Sugars and organic acids in uninoculated roots of a clubroot-resistant Brassica napus line, day 1

Uninoculated roots of a clubroot-resistant doubled-haploid Brassica napus line were harvested one day into the experiment and analysed by hydrophilic-interaction LC-MS in negative mode. Several seedlings were pooled per sample. This measurement covers primary carbon metabolism and serves as the healthy baseline for the resistant genotype in a study of clubroot caused by Plasmodiophora brassicae.

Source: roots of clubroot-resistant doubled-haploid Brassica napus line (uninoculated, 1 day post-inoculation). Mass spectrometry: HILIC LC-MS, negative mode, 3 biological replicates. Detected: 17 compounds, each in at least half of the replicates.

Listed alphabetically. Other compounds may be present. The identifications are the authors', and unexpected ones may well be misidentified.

2-Hydroxyglutaric acid
2-Oxoglutaric acid
cis-Aconitic acid
Citric acid
Fructose
Fumaric acid
Gluconic acid
Glucose
Lactic acid
Malic acid
Mannitol
Pyruvic acid
Ribose
Ribose 5-phosphate
Sedoheptulose 7-phosphate
Succinic acid
Sucrose

The panel covers sugars (glucose, fructose, sucrose), the sugar alcohol mannitol, and pentose phosphate pathway intermediates (ribose 5-phosphate, sedoheptulose 7-phosphate). It also includes tricarboxylic acid cycle acids from citrate and cis-aconitate through 2-oxoglutarate, succinate, fumarate and malate.